# Alpha-1,2-mannosidase, putative (BT_3773) in Bacteroides thetaiotaomicron

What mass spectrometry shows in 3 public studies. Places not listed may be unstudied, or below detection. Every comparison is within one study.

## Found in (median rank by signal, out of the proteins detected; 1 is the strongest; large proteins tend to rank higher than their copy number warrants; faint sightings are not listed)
cultured cells [rank 1200 of 2100 (2 studies, 940 to 1400)]

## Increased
yeast protein vs glucose as sole carbon source — Bacteroides thetaiotaomicron VPI-5482 cultures in minimal medium — 21× (n=3)
rokA (glucokinase) deletion vs wild type — whole cells of Bacteroides thetaiotaomicron VPI-5482 — 2.8× (n=5)
rokA deletion in ppGpp0 background vs ppGpp0 alone — whole cells of Bacteroides thetaiotaomicron VPI-5482 — 3.3× (n=6)

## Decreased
egg-white protein vs yeast protein as sole carbon source — Bacteroides thetaiotaomicron VPI-5482 cultures in minimal medium — 15× (n=4)
BT1221 (G6PDH) deletion vs wild type — whole cells of Bacteroides thetaiotaomicron VPI-5482 — 2.2× (n=6)